## Arabidopsis thaliana BCHB BEACH domain-containing protein B

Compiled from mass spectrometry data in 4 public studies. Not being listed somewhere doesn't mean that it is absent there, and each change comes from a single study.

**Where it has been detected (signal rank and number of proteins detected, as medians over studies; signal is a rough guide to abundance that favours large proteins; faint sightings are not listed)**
- shoot	no. 3300 of 5300 (2 studies, 3000 to 3600)
- root	no. 4100 of 7100 (2 studies, 3600 to 4700)

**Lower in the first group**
- nitrogen starvation vs control with nitrogen, in atg7 knockout, in Arabidopsis thaliana plants: 3.4× (n=4)
- nitrogen starvation vs control with nitrogen, in atg8 nine-gene mutant, in Arabidopsis thaliana plants: quantified only in atg8 control (n=4)